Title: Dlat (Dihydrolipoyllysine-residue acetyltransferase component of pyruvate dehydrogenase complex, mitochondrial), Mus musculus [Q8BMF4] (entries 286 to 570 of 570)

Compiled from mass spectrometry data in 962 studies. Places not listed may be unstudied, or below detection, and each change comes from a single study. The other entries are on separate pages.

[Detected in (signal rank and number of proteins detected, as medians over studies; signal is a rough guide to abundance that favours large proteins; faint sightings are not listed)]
- γδT17 cells [no. 1100 of 6100 (1 study)]
- mammary xenograft tumor (Homo sapiens with Mus musculus) [no. 1300 of 8100 (1 study)]
- ileum (Mus musculus with Schistosoma mansoni) [no. 480 of 1100 (1 study)]
- skin [no. 760 of 2600 (4 studies, 390 to 1200)]
- B cells [no. 1200 of 6000 (3 studies, 690 to 2300)]
- ML-1 cells [no. 1300 of 7000 (1 study)]
- cochlea [no. 540 of 1300 (1 study)]
- forepaw [no. 890 of 3500 (1 study)]
- marginal zone B cells [no. 1100 of 4900 (1 study)]
- splenic marginal zone B cells [no. 1100 of 4900 (1 study)]
- cortical neurons (Mus musculus with West Nile virus) [no. 1100 of 4800 (1 study)]
- CD4+ T cells [no. 1200 of 6100 (9 studies, middle half 870 to 1300)]
- T-cell blasts [no. 1000 of 4100 (1 study)]
- CT26 cells [no. 730 of 2100 (1 study)]
- colonic mucus [no. 620 of 1500 (1 study)]
- MutuDC cells [no. 1300 of 6400 (1 study)]
- N9 microglia [no. 1300 of 6300 (1 study)]
- Ba/F3 cells [no. 1100 of 4900 (3 studies, 1000 to 1600)]
- bone marrow pro/pre-B cells [no. 1100 of 4200 (1 study)]
- neocortex [no. 1200 of 5100 (1 study)]
- Pfa1 embryonic fibroblasts [no. 730 of 1900 (1 study)]
- hematopoietic stem cells [no. 1200 of 5100 (2 studies, 720 to 1700)]
- splenic red pulp macrophages [no. 1300 of 6400 (1 study)]
- spleen T cells [no. 980 of 3300 (1 study)]
- intestinal villus [no. 550 of 1000 (1 study)]
- abscess interface (Mus musculus with Staphylococcus aureus) [no. 810 of 2200 (1 study)]
- activated splenocytes [no. 1300 of 5000 (1 study)]
- bone marrow-derived macrophages (Mus musculus with Mycobacterium avium) [no. 820 of 2100 (1 study)]
- cortical projection neurons [no. 670 of 1400 (1 study)]
- rod photoreceptors [no. 580 of 1100 (1 study)]
- kidney abscess (Mus musculus with Staphylococcus aureus) [no. 830 of 2100 (1 study)]
- alveolar type 2 cells [no. 1100 of 3700 (1 study)]
- small cell lung cancer cells [no. 1400 of 5700 (1 study)]
- MIN6 cells [no. 1400 of 5600 (2 studies, 850 to 1900)]
- activated T cells [no. 880 of 2300 (1 study)]
- LSK hematopoietic stem and progenitor cells [no. 740 of 1500 (1 study)]
- blood basophils [no. 1200 of 3700 (1 study)]
- AML cells [no. 1400 of 5600 (1 study)]
- Renca cells [no. 590 of 920 (1 study)]
- Paneth cells [no. 1300 of 4600 (1 study)]
- intestinal crypt (Paneth cell-enriched) [no. 630 of 1000 (1 study)]
- mammary tumor cells [no. 1000 of 2800 (2 studies, 590 to 1500)]
- ileum [no. 790 of 1600 (3 studies, 480 to 960)]
- Paneth cells (Mus musculus with Salmonella enterica) [no. 1400 of 4600 (1 study)]
- lung neutrophils [no. 1400 of 4000 (2 studies, 830 to 1900)]
- splenic CD4+ T cells [no. 890 of 1700 (1 study)]
- MH22a cells [no. 1700 of 6300 (1 study)]
- pre-B cells [no. 1200 of 3000 (2 studies)]
- bone marrow neutrophils [no. 1500 of 4000 (3 studies, 1400 to 2300)]
- RIL-175 cells [no. 1000 of 1900 (1 study)]
- pancreatic ductal adenocarcinoma xenograft (Homo sapiens with Mus musculus) [no. 1200 of 2800 (1 study)]
- MPC3 cells [no. 1200 of 2500 (1 study)]
- cortical GFP-negative cells [no. 1500 of 3900 (2 studies, 1200 to 1800)]
- Th17 cells [no. 1600 of 4600 (2 studies, 550 to 2700)]
- pancreatic cancer organoids [no. 1700 of 5100 (1 study)]
- dorsal root ganglion macrophages [no. 1000 of 1900 (1 study)]
- lens [no. 1300 of 3100 (2 studies, 1300 to 1400)]
- naive CD4+ T cells [no. 1500 of 3500 (4 studies, 480 to 2200)]
- E0771 cells [no. 1900 of 6000 (1 study)]
- lung tumor-derived cells [no. 1100 of 1800 (1 study)]
- blood myeloid cells [no. 2000 of 6000 (1 study)]
- Th2 cells [no. 2300 of 7200 (2 studies, 1400 to 3300)]
- monocytic MDSCs [no. 1200 of 1900 (1 study)]
- tail tendon [no. 1400 of 2300 (1 study)]
- urine [no. 1400 of 2000 (1 study)]
- saliva [no. 1600 of 2700 (1 study)]
- lung adenocarcinoma cells [no. 2400 of 5500 (1 study)]
- Hoxb8-FL cells [no. 1800 of 2600 (1 study)]
- activated CD4+ T cells [no. 2500 of 4800 (1 study)]
- synovial fluid cells [no. 2200 of 3100 (1 study)]

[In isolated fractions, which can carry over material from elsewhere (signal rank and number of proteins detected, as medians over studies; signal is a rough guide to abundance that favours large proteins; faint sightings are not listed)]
- brown adipocytes, mitochondria [no. 11 of 3200 (1 study)]
- cerebral cortex, synaptic fraction [no. 25 of 1700 (1 study)]
- hippocampus, autophagic vesicles [no. 27 of 1800 (1 study)]
- brown adipose tissue, mitochondria [no. 28 of 1100 (7 studies, 24 to 51)]
- brain, mitochondria [no. 43 of 2400 (3 studies, 33 to 340)]
- heart, membranes [no. 69 of 3800 (2 studies, 46 to 92)]
- heart left ventricle, soluble fraction [no. 76 of 3800 (1 study)]
- striatum, synaptic mitochondria [no. 40 of 1000 (1 study)]
- brain and spinal cord, myelin [no. 88 of 4400 (1 study)]
- skeletal muscle, mitochondria [no. 25 of 340 (3 studies, 21 to 40)]
- cerebral cortex, synaptosomes [no. 110 of 6400 (2 studies, 95 to 130)]
- prefrontal cortex, synaptic membranes [no. 77 of 3100 (1 study)]
- hepatic stellate cells, membranes [no. 94 of 3900 (1 study)]
- gastrocnemius muscle, soluble fraction [no. 110 of 4300 (1 study)]
- kidney tubular epithelial cells, mitochondria [no. 61 of 1400 (1 study)]
- striatum synaptosomes, synaptosomes [no. 85 of 2500 (1 study)]
- mesothelial cells, membranes [no. 130 of 6000 (1 study)]
- cerebral cortex, synaptic membranes [no. 60 of 1100 (1 study)]
- pachytene/diplotene/diakinesis spermatocytes, chromatin [no. 81 of 2000 (1 study)]
- hippocampus, synaptic membranes [no. 99 of 2900 (1 study)]
- cerebellum, synaptic membranes [no. 100 of 3000 (1 study)]
- heart, mitochondria [no. 56 of 890 (14 studies, middle half 51 to 88)]
- skeletal muscle, soluble fraction [no. 110 of 3100 (1 study)]
- hippocampus, synaptosomes [no. 120 of 3900 (6 studies, 55 to 290)]
- brain, synaptic vesicles [no. 110 of 3100 (1 study)]
- cerebral cortex, synaptoneurosomes [no. 150 of 5500 (2 studies, 69 to 240)]
- macrophages, ribosomes [no. 81 of 1400 (1 study)]
- striatum, synaptosomes [no. 140 of 4300 (2 studies, 130 to 150)]
- testis, 80S ribosomes [no. 80 of 1400 (1 study)]
- hippocampus, P2 membrane fraction [no. 120 of 2900 (1 study)]
- gonadal white adipocytes, culture medium [no. 210 of 6900 (1 study)]
- small intestinal epithelial cells, membranes [no. 200 of 6400 (1 study)]
- retina photoreceptor segments, photoreceptor segments [no. 140 of 3000 (1 study)]
- skeletal muscle, integral membranes [no. 85 of 1100 (1 study)]
- kidney, mitochondria [no. 92 of 1100 (2 studies, 73 to 110)]
- synaptosomes [no. 140 of 2300 (2 studies, 120 to 150)]
- hippocampus, FACS-sorted mossy fiber synaptosomes [no. 140 of 2400 (1 study)]
- brain, membranes [no. 180 of 3700 (4 studies, 160 to 220)]
- striatum, synaptic membranes [no. 150 of 2700 (2 studies, 120 to 190)]
- hippocampus, plaque penumbra 2 [no. 66 of 440 (1 study)]
- brain, synaptosomes [no. 140 of 1800 (1 study)]
- heart, decellularized extracellular matrix [no. 180 of 2600 (1 study)]
- hippocampus, plaque penumbra 1 [no. 67 of 360 (1 study)]
- inferior colliculus, synaptosome-enriched P2 fraction [no. 250 of 4700 (1 study)]
- skeletal muscle, cytosol [no. 140 of 1500 (1 study)]
- liver, membranes [no. 220 of 3500 (1 study)]
- cerebral cortex, cytosol [no. 340 of 8200 (1 study)]
- embryonic fibroblasts, membranes [no. 230 of 3700 (1 study)]
- forebrain, integral membranes [no. 170 of 1900 (1 study)]
- neocortex, 80S ribosomes [no. 180 of 2200 (1 study)]
- retina, membranes [no. 200 of 2600 (2 studies, 140 to 260)]
- cerebellar neurons, axons [no. 130 of 1100 (1 study)]
- brain, mitochondrial-derived vesicles [no. 71 of 330 (1 study)]
- spinal cord, insoluble fraction [no. 250 of 3800 (1 study)]
- skeletal muscle, insoluble fraction [no. 170 of 1800 (1 study)]
- brain, synaptoneurosomes [no. 280 of 4300 (1 study)]
- C2C12 cells, cytoplasm [no. 380 of 6900 (1 study)]
- kidney, extracted fraction [no. 220 of 2300 (1 study)]
- C2C12 cells, nucleus [no. 360 of 5800 (1 study)]
- urinary bladder, integral membranes [no. 200 of 1800 (1 study)]
- skeletal muscle, myofibrillar fraction [no. 160 of 1100 (1 study)]
- brain, amyloid plaques [no. 120 of 610 (1 study)]
- bone marrow, membranes [no. 460 of 8500 (1 study)]
- brain, nucleus [no. 280 of 3100 (1 study)]
- cortical neuron soma, soma [no. 410 of 5800 (1 study)]
- liver, mitochondria [no. 220 of 1600 (9 studies, middle half 140 to 280)]
- triceps brachii muscle, soluble fraction [no. 150 of 720 (1 study)]
- heart, integral membranes [no. 180 of 1100 (1 study)]
- hippocampus, cytosol [no. 500 of 7800 (1 study)]
- brain microvessels, microvascular fragments [no. 550 of 9100 (1 study)]
- striatum, crude synaptosomes [no. 170 of 830 (1 study)]
- cortical neurons, axons [no. 220 of 1100 (1 study)]
- kidney, nuclear extract [no. 550 of 7200 (1 study)]
- hippocampus, soluble fraction [no. 260 of 1500 (1 study)]
- prostate dorsolateral lobe, extracellular matrix [no. 240 of 1200 (1 study)]
- leptotene/zygotene spermatocytes, chromatin [no. 280 of 1700 (1 study)]
- intestinal organoids, mitochondria [no. 370 of 2700 (1 study)]
- primary myoblasts, cytoplasm [no. 450 of 3800 (1 study)]
- tail tendon, soluble fraction [no. 370 of 2600 (1 study)]
- liver, cytoplasm [no. 610 of 6600 (1 study)]
- cortical neurons, membranes [no. 330 of 1900 (1 study)]
- frontal cortex, synaptosomes [no. 420 of 3000 (1 study)]
- embryonic stem cells, ribosome pellet [no. 210 of 730 (1 study)]
- brain, myelin [no. 280 of 1300 (2 studies, 220 to 340)]
- lung, integral membranes [no. 390 of 2200 (1 study)]
- liver, nuclear extract [no. 680 of 6500 (1 study)]
- Engelbreth-Holm-Swarm sarcoma, extracellular matrix [no. 350 of 1600 (1 study)]
- sciatic nerve, myelin [no. 270 of 1000 (1 study)]
- splenic dendritic cells, intracellular compartment [no. 330 of 1500 (1 study)]
- cortical neuron neurites, neurites [no. 590 of 4500 (1 study)]
- GT1-7 cells, mitochondria [no. 530 of 3400 (1 study)]
- lung, nuclear extract [no. 810 of 7400 (1 study)]
- brain, extracellular vesicles [no. 510 of 2400 (2 studies, 250 to 760)]
- primary hepatocytes, insoluble fraction [no. 480 of 2200 (1 study)]
- lung, soluble fraction [no. 470 of 1900 (1 study)]
- neocortex, polysomes [no. 500 of 2000 (1 study)]
- kidney, integral membranes [no. 500 of 1700 (1 study)]
- retina outer nuclear layer, outer nuclear layer [no. 740 of 3200 (1 study)]
- GT1-7 cells, light organelle pellet [no. 790 of 3500 (1 study)]
- embryonic stem cells, nucleus [no. 1200 of 6700 (1 study)]
- lung, extracellular vesicles [no. 880 of 3600 (1 study)]
- embryonic stem cells, cytosol [no. 920 of 3300 (1 study)]
- pancreas, soluble fraction [no. 1000 of 4000 (1 study)]
- small intestinal epithelial cells, cytosol [no. 1200 of 4900 (1 study)]
- embryonic stem cells, nuclear extract [no. 940 of 3200 (2 studies, 760 to 1100)]
- hepatic stellate cells, cytosol [no. 930 of 3100 (1 study)]
- stem cells, chromatin [no. 1300 of 4300 (1 study)]

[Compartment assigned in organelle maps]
- mitochondrion [cortical neurons, primary neurons, kidney, liver, tibialis anterior muscle, E14TG2a cells, RAW264.7 cells]

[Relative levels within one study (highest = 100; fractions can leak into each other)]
- brown adipose tissue mitochondria 100, heart mitochondria 62, kidney mitochondria 17, liver mitochondria 16
- right ventricle 100, left ventricle 96, left atrium 54, right atrium 44
- heart 100, kidney 67, telencephalon 64, cerebellum 57, down to spleen 38
- brain 100, kidney 88, liver 50
- intestinal smooth muscle 100, intestinal villus 35, intestinal crypt (Paneth cell-enriched) 27
- kidney 100, lung 36, thymus 3, spleen 2
- skeletal muscle 100, muscle-tendon junction 86, tendon 34
- BV-2 cells 100, cultured microglia 83, microglia 47
- brain 100, kidney 100, liver 46
- heart 100, skeletal muscle 65, brain 36, kidney 21, down to spleen 5
- dorsal spinal cord 100, dorsal root ganglion 50, sciatic nerve 39, paw skin 25
- retina 100, cone photoreceptors 64, rod photoreceptors 37
- fractions of 4T1 cells: motile vesicles 100, blebbisomes 87, 2800 g pellet 56, large extracellular vesicles 16, down to small extracellular vesicles 5

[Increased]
- aorta segments of adult male Ldlr-/- mice | angiotensin II infusion vs saline | 1.5-fold (n=48)
- splenic CD23+ B cells from mice, purified and stimulated in vitro | TLR9 ligand added vs none, in wild-type B cells stimulated with anti-IgM and anti-CD40 | 1.4-fold (n=4)
- splenic CD23+ B cells from mice, purified and stimulated in vitro | TLR9 ligand added vs none, in Rock1 knockout B cells stimulated with anti-IgM and anti-CD40 | 1.5-fold (n=4)
- brain of C57BL/6J mice | 4 weeks vs 1 week of age | 3.5-fold (n=9)
- decellularized extracellular matrix of colon from mice | DSS colitis day 80 vs healthy | 5-fold (n=5)
- cultured mouse cells with mutant ZNG1 vs cultured mouse cells with wild-type ZNG1 | ZNG1 mutant vs wild type, both with Beng50 | 1.6-fold (n=4)
- mouse embryonic fibroblasts and early iPSC colonies during reprogramming with Yamanaka factors | CYLD-deficient vs wild-type, day 3 of reprogramming | 1.9-fold (n=3)
- mouse embryonic fibroblasts and early iPSC colonies during reprogramming with Yamanaka factors | CYLD-deficient vs wild-type, day 4 of reprogramming | 1.7-fold (n=3)
- ultrapure mitochondria isolated from hearts of 17-week-old mice | Ssbp1 knockout vs control | 1.5-fold (n=5)
- kidney of C57BL/6J mice | 4 weeks vs 1 week of age | 2.9-fold (n=10)
- liver of male C57BL/6 mice | NPLC0393 vs no NPLC0393, both with CCl4 | 1.5-fold (n=3)
- liver tissue of adult male C57BL/6N mice on a chow diet | IMT vs vehicle, both on a chow diet | 1.7-fold (n=3)
- liver tissue of adult male C57BL/6N mice on a high-fat diet | IMT vs vehicle, both on a high-fat diet | 1.5-fold (n=3)
- liver of C57BL/6J mice | 4 weeks vs 1 week of age | 2-fold (n=10)
- liver of mice | liver-specific Lonp1 knockout vs wild type | 1.6-fold (n=3)
- allograft tumors of mouse melanoma cells grown in C57BL/6 mice | Ndufs4 knockout vs non-targeting control | 1.5-fold (n=4)
- primary hepatocytes isolated from liver of adult male C57BL/6NTac mice and 2D-cultured vs liver of adult male C57BL/6NTac mice | 24 h 2D culture of primary hepatocytes vs whole liver | 5.6-fold (n=8)
- sorted male germ cells from mouse testis | zygotene vs leptotene spermatocytes | 1.8-fold (n=3)
- sorted male germ cells from mouse testis | early pachytene vs zygotene spermatocytes | 1.7-fold (n=3)
- subcutaneous white adipose tissue of male C57BL/6J mice | cold (5 °C) vs thermoneutral (30 °C), 3 weeks | 4.9-fold (n=5)
- white adipose tissue of mice | 5% protein vs 20% protein diet, both high-carbohydrate, wild type | 3-fold (n=4)

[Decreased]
- 3T3-L1 adipocytes differentiated in culture | Lactobacillus reuteri lysate vs untreated, day 8 of differentiation | 1.9-fold (n=4)
- primary B cells from mouse lymph nodes, activated in culture | LPS + IL-4 stimulation vs naive | 1.6-fold (n=3)
- C2C12 mouse myotubes | sorafenib vs DMSO | 1.6-fold (n=3)
- EpCAM+ colonic epithelial cells sorted from distal colon of C57BL/6 mice | wild-type C. rodentium-attached cells (6 dpi) vs uninfected | 1.6-fold (n=3)
- EpCAM+ colonic epithelial cells sorted from distal colon of C57BL/6 mice | CRM12 C. rodentium-attached cells (6 dpi) vs uninfected | 1.5-fold (n=3)
- in vitro activated cytotoxic T lymphocytes from mouse, maintained in IL-2 | Usp30 knockout vs wild type, IL-2 maintained | 4.2-fold (n=4)
- in vitro activated cytotoxic T lymphocytes from mouse, maintained in IL-2 | Usp30 knockout vs wild type, both restimulated with anti-CD3 for 4.5 h | 3.3-fold (n=4)
- in vitro activated cytotoxic T lymphocytes from mouse, maintained in IL-2 | Usp30 knockout vs wild type, both restimulated with anti-CD3 for 4.5 h plus cycloheximide | 4.1-fold (n=4)
- ribosome-associated proteins enriched by RAPIDASH from mouse E14 embryonic stem cells vs ribosome-containing sucrose cushion pellet from mouse E14 embryonic stem cells | RAPIDASH eluate vs sucrose cushion pellet | 1.9-fold (n=3)
- epididymal visceral white adipose tissue of mice | 4 weeks high-fat diet then 4 weeks chow vs 8 weeks regular chow | 1.7-fold (n=5)
- medium conditioned for 24 h by gonadal white adipose tissue adipocytes from high-fat-diet-fed mice | medium from Atg7 knockout adipocytes vs medium from wild type adipocytes, both on high-fat diet | 2.3-fold (n=4)
- hearts of 26-day-old Bud23 fl/fl mice | Bud23 knockout (Mck-Cre) vs Cre-negative littermate control | 1.5-fold (n=3)
- heart tissue of mice | heterozygous Chchd10 mutant knock-in vs wild type | 1.9-fold (n=4)
- NP-40 soluble fraction of left ventricles of 14-17 week old mice | Rbm20 R636Q knock-in vs wild type | 1.4-fold (n=6)
- immortalized bone-marrow-derived macrophages from mice | Pam3CSK4 priming then transfected lipid IVa vs untreated | 1.7-fold (n=3)
- intestinal epithelial cells isolated from the colon of mice | wild-type Citrobacter rodentium infection vs uninfected | 1.4-fold (n=2)
- kidney of adult mice | unilateral ureteral obstruction vs sham operation | 3.5-fold (n=5)
- liver of male C57BL/6 mice | CCl4 vs olive oil control | 1.5-fold (n=3)
- livers of adult female mice after 24 h fasting | hepatocyte Tsc1 knockout with RagA GTP vs wild type | 1.6-fold (n=4)
- liver of mice | high-fat diet vs low-fat diet | 1.5-fold (n=5)
- quiescent primary lung fibroblasts from mice, grown to confluence in culture | 32 °C vs 37 °C, both in 350 mOsm/l medium | 1.4-fold (n=2)
- cultured primary mouse mast cells | IgE and IL-4 vs untreated | 1.5-fold (n=4)
- mouse NIH-3T3 fibroblasts | valinomycin with oleic acid vs valinomycin alone | 1.8-fold (n=3)
- outer nuclear layer of retinas from 2.5-month-old mice | rod-specific Vhl knockout vs control | 1.5-fold (n=6)
- right ventricle of mice | Pkp2 conditional knockout vs control | 1.7-fold (n=5)
- flow-sorted splenic CD4+ T cells from Plasmodium chabaudi-infected mice at day 6 of infection | activated (CD11a-positive) vs control (CD11a-negative) CD4+ T cells, in wild-type mice | 1.7-fold (n=3)
- testis of 11-month-old male mice | human aromatase overexpression (AROM+) vs wild type | 1.6-fold (n=3)
- testes of adult mice | Mov10l1 conditional knockout vs littermate control | 1.7-fold (n=5)
- testis of six-week-old male C57 mice | NHWD870 (4 mg/kg, 3 weeks) vs untreated | 1.4-fold (n=3)

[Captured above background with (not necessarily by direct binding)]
- APEX2 proximity-labelling streptavidin pull-downs from mouse C2C12 myoblasts | Twinkle-APEX2 vs empty vector | quantified only in Twinkle-APEX2 (n=3)
- APEX2 proximity-labelling streptavidin pull-downs from mouse C2C12 myoblasts | Twinkle-K320E-APEX2 vs empty vector | quantified only in K320E-APEX2 (n=3)
- BiCAP GFP-trap pull-downs of FAM134B1-Venus fragment complexes from C2C12 myotubes | doxycycline-induced V2 complementation vs no doxycycline | 2.7-fold (n=4)
- streptavidin pull-downs of biotinylated proteins from embryoid bodies derived from mouse E14 embryonic stem cells | BioID2-CLUH vs GFP-BioID2 | quantified only in EB BioID2-CLUH (n=3)
- acyl-biotin exchange pull-downs from immortalized mouse bone marrow-derived macrophages | hydroxylamine-treated vs no-hydroxylamine control, untreated cells | 28-fold (n=3)
- acyl-biotin exchange pull-downs from immortalized mouse bone marrow-derived macrophages | hydroxylamine-treated vs no-hydroxylamine control, LPS-stimulated cells | 31-fold (n=3)
- anti-TBL1XR1 pull-downs from mouse MIN6 insulinoma cells vs anti-FLAG control pull-downs from mouse MIN6 insulinoma cells | anti-TBL1XR1 pull-down vs anti-FLAG control pull-down | 7.6-fold (n=4)
- streptavidin pull-downs of TurboID-biotinylated proteins from mouse N2a neuroblastoma cells stably expressing TurboID, labelled with 50 µM biotin for 30 min | BIN1 isoform 1-TurboID vs cytosolic TurboID proximity labeling | 5.6-fold (n=3)
- antibody-guided proximity-labeling pull-downs from mouse RAW264.7 macrophage cells | SSBP1 antibody vs PABPC1 antibody | 6.5-fold (n=3)
- Cplx4 peptide affinity purifications from detergent extracts of adult mouse retina | wild-type Cplx4 peptide pull-down vs SNARE-binding-deficient mutant Cplx4 peptide pull-down | 2.1-fold (n=6, technical repeats)

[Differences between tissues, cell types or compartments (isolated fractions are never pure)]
- Mus musculus 4T1 cells | big EVs vs small EVs | quantified only in big EVs (n=3)
- extracellular vesicles from mouse 4T1 breast cancer cells | MoVes vs small EVs | 23-fold higher (n=3)
- extracellular vesicles from mouse 4T1 breast cancer cells | MoVes vs large EVs | 5.2-fold higher (n=3)
- Mus musculus brain | MDVs vs parental mitochondria, PINK1 wild-type | 2.1-fold lower (n=3)
- Mus musculus brain | MDVs vs parental mitochondria, PINK1 knockout | 2.2-fold lower (n=3)
- Mus musculus brain | pericentric heterochromatin vs whole nuclei, brain | 54-fold lower (n=3)
- Mus musculus | isolated brain endothelial cells vs full brain tissue | 2-fold lower (n=4)
- Mus musculus | dentate gyrus granule cells vs CA pyramidal cells | 1.8-fold lower (n=2)
- Mus musculus | dorsal spinal cord vs dorsal root ganglia | 2-fold higher (n=6)
- Mus musculus mitochondria | heart vs brown adipose tissue | 1.5-fold lower (n=5)
- Mus musculus | heart vs skeletal muscle | 1.8-fold higher (n=4)
- laser-capture microdissected regions of mouse small intestine | crypt region (Paneth cell-enriched) vs smooth muscle | 3.5-fold lower (n=3)
- Mus musculus nuclear extract | kidney vs liver, ZT7 | 3.3-fold higher (n=3)
- Mus musculus | abscess vs cortex, 4 days post infection | 3.8-fold lower (n=3)
- Mus musculus | abscess vs cortex, 10 days post infection | 7.8-fold lower (n=2)
- heart tissue of mice | left atrium vs left ventricle | 1.8-fold lower (n=3)
- Mus musculus mitochondria | liver vs heart | 3.6-fold lower (n=5)
- hepatocytes sorted by CD73 and E-cadherin from mouse liver | lobule layer 8 vs lobule layer 1 | 1.7-fold lower (n=5)
- Mus musculus | liver vs kidney | 1.5-fold lower (n=4)
- Mus musculus | liver vs brain | 2-fold lower (n=2)
- Mus musculus | liver vs brain | 2.2-fold lower (n=2)
- Mus musculus | lung vs kidney | 3.2-fold lower (n=3)
- Mus musculus nuclear extract | lung vs liver, ZT7 | 1.6-fold higher (n=3)
- Mus musculus nuclear extract | lung vs liver, ZT10 | 1.6-fold lower (n=3)
- Mus musculus | outer nuclear layer vs photoreceptor segments, in control mice | 7.2-fold lower (n=6)
- heart tissue of mice | right atrium vs right ventricle | 2.2-fold lower (n=3)
- myosin-heavy-chain-immunolabeled, laser-microdissected skeletal muscle fibers from soleus and tibialis anterior of wild-type mice | type IIx vs type I fibers | 1.5-fold higher (n=13)
- Mus musculus T-cell blasts | TIS vs parental cell lysate | 15-fold lower (n=3)
- Mus musculus T-cell blasts | exosomes vs parental cell lysate | 170-fold lower (n=3)
- Mus musculus T-cell blasts | TIS vs parental cell lysate | 49-fold lower (n=3)
- Mus musculus T-cell blasts | exosomes vs parental cell lysate | 17-fold lower (n=3)
- soleus muscle of mice, dissected into parts | tendon vs central muscle | 3-fold lower (n=4)
- soleus muscle of mice, dissected into parts | tendon vs muscle-tendon junction | 2.5-fold lower (n=4)

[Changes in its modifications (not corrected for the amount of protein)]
- S99 phosphorylation (Q8BMF4): ULK1/ULK2 double knockout mouse embryonic fibroblasts | HBSS starvation (1 h) vs fed DMEM, in ULK1-re-expressing cells | 1.6-fold higher (n=5)